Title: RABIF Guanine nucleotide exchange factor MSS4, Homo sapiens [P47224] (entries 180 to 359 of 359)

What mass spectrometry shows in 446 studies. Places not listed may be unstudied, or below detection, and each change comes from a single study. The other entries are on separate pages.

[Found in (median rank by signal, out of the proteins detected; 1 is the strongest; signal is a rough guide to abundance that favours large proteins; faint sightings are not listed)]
HEK293A cells | no. 2700 of 4400 (1 study)
A549-ACE2 cells | no. 3000 of 5400 (2 studies, 2600 to 3400)
EBC-1 cells | no. 3400 of 7100 (1 study)
Capan-2 cells | no. 2900 of 4900 (1 study)
pelvis | no. 3000 of 5400 (1 study)
OCI-AML2 cells | no. 3000 of 5200 (2 studies, 2500 to 3400)
U-87 MG cells | no. 3500 of 7400 (1 study)
iPSC-derived cardiomyocytes | no. 3300 of 6500 (3 studies, 2500 to 5500)
white matter | no. 3400 of 6900 (1 study)
skin-derived mast cells | no. 2600 of 4100 (1 study)
ovarian tumor | no. 3800 of 8100 (2 studies, 3300 to 4200)
mobilized peripheral blood CD34+ cells | no. 3800 of 8300 (1 study)
oral squamous cell carcinoma | no. 2800 of 4600 (1 study)
monocytes | no. 2600 of 3900 (1 study)
SK-MEL-28 cells | no. 4400 of 11000 (1 study)
Ramos cells | no. 3100 of 5500 (2 studies, 2400 to 3900)
OE33 cells | no. 3100 of 5500 (1 study)
MEG-01 cells | no. 3700 of 7400 (1 study)
A375 cells | no. 3300 of 6200 (6 studies, 700 to 3700)
low-grade serous ovarian carcinoma cell lines | no. 3200 of 5500 (1 study)
brain microvascular endothelial cells | no. 3500 of 6500 (2 studies, 3000 to 4000)
LNCaP cells | no. 3800 of 7700 (2 studies, 2100 to 5500)
BE(2)-C cells | no. 3800 of 7400 (1 study)
HFFF2 cells | no. 3600 of 6700 (1 study)
HPAF-II cells | no. 3100 of 4900 (1 study)
cholangiocytes | no. 3800 of 7500 (1 study)
blood platelets | no. 2900 of 4100 (1 study)
kidney | no. 3600 of 6400 (1 study)
liver | no. 3200 of 5000 (4 studies, 2400 to 3800)
cortical organoids | no. 3100 of 4800 (1 study)
MDA-MB-468 cells | no. 4800 of 11000 (1 study)
KG-1 cells | no. 3600 of 6000 (1 study)
A1847 cells | no. 3100 of 4400 (1 study)
hippocampus | no. 3400 of 5300 (1 study)
PNT1A cells | no. 3400 of 5300 (1 study)
RKO cells | no. 4000 of 7400 (1 study)
SW620 cells | no. 4100 of 7900 (1 study)
HPNE cells | no. 3300 of 4900 (1 study)
K562 cells | no. 3900 of 7000 (15 studies, middle half 3000 to 4800)
HFFF2 cells (Homo sapiens with Human betaherpesvirus 5) | no. 3900 of 6800 (1 study)
microglia | no. 4000 of 7200 (1 study)
SW480 cells | no. 4400 of 8500 (3 studies, 3300 to 5200)
GAMG cells | no. 4000 of 7000 (2 studies, 3800 to 4200)
UM-UC-3 cells | no. 3400 of 5200 (1 study)
SNU-C5 cells (Homo sapiens with Escherichia coli) | no. 4600 of 9100 (1 study)
Huh7 cells | no. 4400 of 8200 (5 studies, 1800 to 5700)
pericytes (Homo sapiens with Human immunodeficiency virus 1 with Severe acute respiratory syndrome coronavirus 2) | no. 3900 of 6500 (1 study)
pericytes (Homo sapiens with Severe acute respiratory syndrome coronavirus 2) | no. 3900 of 6500 (1 study)
articular chondrocytes | no. 4100 of 7200 (1 study)
cultured cancer cells | no. 4400 of 8300 (1 study)
trophectoderm-like cells | no. 4500 of 8600 (1 study)
SNU-C5 cells | no. 4400 of 8000 (1 study)
UT-7 cells | no. 3700 of 5900 (1 study)
blastocyst | no. 3700 of 5800 (1 study)
A431 cells | no. 4400 of 7900 (3 studies, 2100 to 5100)
bone marrow plasma cells | no. 3800 of 5900 (1 study)
OVCAR-8 cells | no. 4000 of 6600 (1 study)
bone marrow mesenchymal stem cells | no. 4100 of 7100 (1 study)
Mono-Mac-6 cells | no. 3800 of 6000 (1 study)
skin tumor | no. 4000 of 6500 (1 study)
giant cell tumor of bone cells | no. 4200 of 7000 (1 study)
hepatocytes | no. 3600 of 5100 (1 study)
SKM-1 cells | no. 3900 of 6000 (1 study)
iPSC-derived midbrain progenitor cells | no. 4200 of 6700 (1 study)
lentoid bodies | no. 4800 of 8700 (1 study)
KG-1a cells | no. 4000 of 6000 (1 study)
PLB-985 cells | no. 3900 of 5900 (1 study)
foreskin fibroblasts | no. 4400 of 7200 (1 study)
TT cells | no. 4700 of 8100 (1 study)
LNCaP AI cells | no. 4200 of 6700 (1 study)
lung | no. 4900 of 8800 (3 studies, 2700 to 5200)
A549 cells (Homo sapiens with Influenza A virus) | no. 3900 of 5600 (1 study)
SaOS-2 cells | no. 4400 of 7000 (1 study)
RC-K8 cells | no. 4600 of 7800 (1 study)
HaCaT cells (Homo sapiens with Human alphaherpesvirus 1) | no. 4000 of 5800 (1 study)
Ewing sarcoma cells | no. 4500 of 7300 (1 study)
organotypic epidermis | no. 4300 of 6700 (1 study)
OCI-AML3 cells | no. 4100 of 6000 (1 study)
GSC456 glioblastoma stem cells | no. 4400 of 7000 (1 study)
pancreatic tumor | no. 4800 of 8200 (2 studies, 4000 to 5600)
hepatic stellate cells | no. 4300 of 6400 (1 study)
liver sinusoidal endothelial cells | no. 4400 of 6800 (1 study)
VCaP cells | no. 4500 of 7100 (1 study)
osteosarcoma cells | no. 4500 of 7100 (1 study)
gastric cancer cell lines | no. 4700 of 7500 (1 study)
neural stem cells | no. 5000 of 8400 (2 studies, 4700 to 5200)
HAP1 cells | no. 5000 of 8600 (3 studies, 620 to 6200)
LS180 cells | no. 5700 of 11000 (1 study)
OV81.2 cells | no. 4700 of 7200 (1 study)
CD34+ hematopoietic stem/progenitor cells | no. 4600 of 7000 (1 study)
osteoblasts | no. 4700 of 7100 (1 study)
MAST109 cells | no. 5300 of 8700 (1 study)
A549-hACE2 cells (Homo sapiens with Severe acute respiratory syndrome coronavirus 2) | no. 4700 of 6700 (1 study)
A549-hACE2 cells | no. 4700 of 6700 (1 study)
WM239A cells | no. 4800 of 7200 (1 study)
Mast97 cells | no. 5600 of 8700 (1 study)
COR-L24 cells | no. 5600 of 8500 (1 study)
kidney tubular epithelial cells | no. 5800 of 9200 (1 study)
LS1034 cells | no. 5400 of 7900 (1 study)
JJN-3 cells | no. 5700 of 8400 (1 study)
NCI-H2030 cells | no. 5500 of 7900 (1 study)
NCI-H929 cells | no. 5800 of 8500 (1 study)
HMC3 cells | no. 5700 of 8200 (1 study)
T-REx-293 cells | no. 6100 of 8900 (1 study)
head and neck squamous cell carcinoma tumor | no. 6200 of 9200 (1 study)
D283 Med cells | no. 6400 of 9600 (1 study)
NCI-H660 cells | no. 6600 of 9500 (1 study)

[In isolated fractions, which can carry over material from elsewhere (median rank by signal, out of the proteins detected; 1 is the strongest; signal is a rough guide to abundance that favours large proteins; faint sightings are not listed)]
MCF-7 cells, culture medium | no. 150 of 580 (1 study)
P493-6 cells, membranes | no. 570 of 2700 (1 study)
SW480 cells, culture medium | no. 830 of 5100 (1 study)
IMR-90 cells, soluble fraction | no. 1400 of 7100 (1 study)
LS1034 cells, culture medium | no. 1500 of 5700 (1 study)
engineered vascular tissue, ECM-enriched extract (guanidine) | no. 1900 of 7800 (1 study)

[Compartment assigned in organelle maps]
cytosol | U2OS cells, HEK293 cells, SGBS adipocytes, SGBS preadipocytes, iNeurons

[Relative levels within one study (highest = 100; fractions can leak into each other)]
haematopoietic and lymphoid cancer cell lines 100, prostate cancer cell lines 56, stomach cancer cell lines 53, breast cancer cell lines 48, down to pleura cancer cell lines 26
BT-549 cells 100, MCF7 cells 88, HCC1569 cells 79, SK-BR-3 cells 78, down to HCC1937 cells 53
MCF7 cells 100, MDA-MB-157 cells 71, BT-20 cells 65, SUM149PT cells 61, down to CAL-51 cells 50
COG-LL-402h cells 100, CCRF-HSB-2 cells 94, Kasumi-2 cells 88, TALL-104 cells 88, down to NALL-1 cells 39
white adipose tissue 100, stromal vascular fraction 34, adipocytes 29
PH5CH hepatocytes 100, Hep3B cells 88, SNU-387 cells 80, HLF cells 68, down to SNU-182 cells 20
PH5CH cells 100, PH5CM-LTb1 cells 99, PH5CH-LTm cells 99, Hep3B cells 88, down to SNU-182 cells 20
JHOC-5 cells 100, A2780 cells 62, KURAMOCHI cells 50, IGROV1 cells 47, down to OVSAHO cells 32
fractions of MDA-MB-231 cells: large extracellular vesicles 100, motile vesicles 94, blebbisomes 91, small extracellular vesicles 49

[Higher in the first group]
gemcitabine (20 nM, 24 h) vs untreated, in human A375 melanoma cells: 1.6-fold (n=3)
osteogenic induction for 14 days vs growth medium (day 0), mock control cells, in human ASC/TERT1 adipose-derived mesenchymal stem cells carrying an empty vector: 2.1-fold (n=3)
cortical organoids (BrainPhys medium) vs undifferentiated iPSCs, in 10-week cortical organoids differentiated from human induced pluripotent stem cells vs human induced pluripotent stem cells (UCLiOO017-A-1 line): quantified only in BrainPhys organoid (n=3)
STM METTL3 inhibitor vs DMSO, in secreted proteins in conditioned medium of cultured human cells: 1.5-fold (n=4)
MERS-CoV infection (24 h) vs mock, in human Huh7 hepatoma cells: 1.4-fold (n=3)
day 10 vs day 0 of neuronal differentiation, in H9 human embryonic stem cells differentiating into induced neurons by NGN2 induction: 1.4-fold (n=2)
day 12 vs day 0 of neuronal differentiation, in H9 human embryonic stem cells differentiating into induced neurons by NGN2 induction: 1.3-fold (n=2)
day 7 of neuronal induction vs undifferentiated iPSCs, in human iPSC-derived cells carrying doxycycline-inducible NGN2, cultured feeder-free: 2.5-fold (n=3)
day 14 of neuronal induction vs undifferentiated iPSCs, in human iPSC-derived cells carrying doxycycline-inducible NGN2, cultured feeder-free: 2.7-fold (n=3)
day 60 vs day 5 of maturation, cTnC D65A mutant, in human iPSC-derived cardiomyocytes: 3.7-fold (n=3)
day 7 of neuronal differentiation vs undifferentiated iPSCs, in human KOLF2.1J iPSCs differentiated into neurons in culture: 2.5-fold (n=5)
day 10 of neuronal differentiation vs undifferentiated iPSCs, in human KOLF2.1J iPSCs differentiated into neurons in culture: 3.9-fold (n=5)
day 14 of neuronal differentiation vs undifferentiated iPSCs, in human KOLF2.1J iPSCs differentiated into neurons in culture: 6.4-fold (n=5)
day 21 of neuronal differentiation vs undifferentiated iPSCs, in human KOLF2.1J iPSCs differentiated into neurons in culture: 4-fold (n=5)
day 28 of neuronal differentiation vs undifferentiated iPSCs, in human KOLF2.1J iPSCs differentiated into neurons in culture: 3.8-fold (n=5)
day 21 of differentiation vs day 0 iPSCs, in human Ff-I01 iPSCs differentiated into hepatocyte-like cells in 2D culture: 2.6-fold (n=3)
imatinib-resistant ImR vs parental K562, both drug-free, in human K562 chronic myeloid leukemia cells and their imatinib-resistant derivative ImR: 1.9-fold (n=4)
hepatocellular carcinoma tumor vs adjacent non-tumor tissue, in liver tissue from patients with hepatocellular carcinoma: 1.9-fold (n=124)
day 15 of differentiation vs day 0, wild type, in human LUHMES cells differentiated towards neurons in culture: 1.8-fold (n=3)
3T3-L1A-derived extracellular vesicles (2 µg/ml, 48 h) vs untreated, in human MCF-7 breast cancer cells: 5.7-fold (n=9)
formalin-fixed paraffin-embedded vs fresh frozen preservation, in WHO grade I meningioma tumour tissue from patients: 2.2-fold (n=8)
palbociclib alone (enlarged) vs palbociclib plus Torin1 for 6 days, in human RPE1 cells arrested in G1 with palbociclib: 1.7-fold (n=3)
rosiglitazone vs DMSO (8 days), in in vitro differentiated human SGBS adipocytes: 1.6-fold (n=3)
10 µM TCBPS vs DMSO (8 days), in in vitro differentiated human SGBS adipocytes: 1.9-fold (n=4)
FT671 vs DMSO, undifferentiated, in human SH-SY5Y neuroblastoma cells: 1.6-fold (n=3)
MPP8 knockout vs non-targeting control, in human SK-N-BE2 neuroblastoma cells expressing Cas9: quantified only in MPP8 knockout (n=3)
2% DMSO vs N2B27 medium without DMSO, in human naive pluripotent stem cells differentiated in 2D culture toward trophectoderm: 1.6-fold
prostratin vs untreated, in human U1 promonocytic cells latently infected with HIV-1: 1.4-fold (n=3)
temozolomide for 21 days vs untreated, in human U251 glioblastoma cells under continuous temozolomide treatment: 1.6-fold (n=5)
DON plus prostratin vs untreated, in human U937 promonocytic cells: 1.3-fold (n=3)

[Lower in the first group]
22Rv1 prostate cancer cells vs benign RWPE-1 cells, both in MEM, in human 22Rv1 prostate cancer cells vs human RWPE-1 benign prostate epithelial cells: 1.5-fold (n=3)
gefitinib (48 h) vs untreated, both with BCL6 siRNA, in human A431 epidermoid carcinoma cells: 1.4-fold (n=3)
term vs second trimester gestation, in extracellular vesicles isolated from human amniotic fluid: 1.9-fold (n=6)
3D culture vs 2D culture, in human C3A hepatocellular carcinoma cells: 1.8-fold (n=3)
rosiglitazone vs solvent control, in adipocytes differentiated in culture from stromal vascular fraction cells of human subcutaneous adipose tissue: 1.6-fold (n=7)
Barrett's esophagus vs normal esophagus, in esophageal biopsies from humans: 2.3-fold (n=5)
NDUFS2 knockout vs wild type, in human HEK293T cells: 1.5-fold (n=3)
Ngn2-induced neurons (18 days) vs hiPSCs, in human hiPSC-derived Ngn2-induced neurons vs human hiPSCs: 8.6-fold (n=2)
day 2 vs day 0 of neuronal differentiation, in H9 human embryonic stem cells differentiating into induced neurons by NGN2 induction: 1.4-fold (n=2)
iPSC 201B7 vs parental dermal fibroblasts, in human induced pluripotent stem cells 201B7 vs human dermal fibroblasts HDF1388 in culture: 2.5-fold (n=3)
apical-out suspension culture vs Matrigel culture, both in differentiation medium for 6 days, in human jejunal enteroids derived from adult stem cells: 1.7-fold (n=4)
LNCaP prostate cancer cells vs benign RWPE-1 cells, both in MEM, in human LNCaP prostate cancer cells vs human RWPE-1 benign prostate epithelial cells: 1.7-fold (n=3)
co-culture with neural progenitor cells vs spheroids alone, in human MCF-7 breast cancer cells FACS-sorted from 3D spheroids: 1.5-fold (n=4)
compound T (48 h) vs DMSO, in human PC3 cells: 1.7-fold (n=3)
10 µM TBBPA vs DMSO (8 days), in in vitro differentiated human SGBS adipocytes: 2-fold (n=4)
10 µM TCBPA vs DMSO (8 days), in in vitro differentiated human SGBS adipocytes: 1.7-fold (n=4)
retinoic acid in 10% FBS for 6 days vs undifferentiated, in human SH-SY5Y neuroblastoma cells: 1.5-fold (n=3)
TNF plus cycloheximide (24 h) vs before treatment, in culture supernatant of human THP-1 cells: 2.3-fold (n=4)
temozolomide for 6 days vs untreated, in human U251 glioblastoma cells under continuous temozolomide treatment: 1.8-fold (n=5)

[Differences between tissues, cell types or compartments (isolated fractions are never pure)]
nucleus vs cytosol, resting cells, in Homo sapiens CD4+ T cells: 2.7-fold lower (n=3)
membrane/organelle fraction vs cytosol, resting cells, in Homo sapiens CD4+ T cells: 2.7-fold lower (n=3)
HepG2 cells vs PH5CH hepatocytes, in Homo sapiens: 4.2-fold lower (n=3)
KURAMOCHI vs OVSAHO cells, in Homo sapiens: 1.6-fold higher (n=6)
KURAMOCHI vs NIHOVCAR3 cells, in Homo sapiens: 1.5-fold higher (n=6)
MoVes vs small EVs, in extracellular vesicles from human MDA-MB-231 breast cancer cells: 2-fold higher (n=3)
nucleus vs cytosol, in human neural stem cells: 1.5-fold lower (n=4)
whole adipose tissue vs stromal vascular fraction, in Homo sapiens: 2.8-fold higher (n=7)